== BubR1 (Bub1-related kinase), Drosophila melanogaster ==

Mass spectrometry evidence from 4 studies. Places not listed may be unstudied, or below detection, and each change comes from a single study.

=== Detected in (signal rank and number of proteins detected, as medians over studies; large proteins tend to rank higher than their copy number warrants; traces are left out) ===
S2R+ cells — rank 1600 of 4200 (1 study)
embryo — rank 1100 of 1600 (1 study)
testis — rank 3900 of 5700 (1 study)

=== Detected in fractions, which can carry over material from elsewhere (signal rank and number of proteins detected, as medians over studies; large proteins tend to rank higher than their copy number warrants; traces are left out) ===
S2 cells, lipid droplets — rank 790 of 4100 (1 study)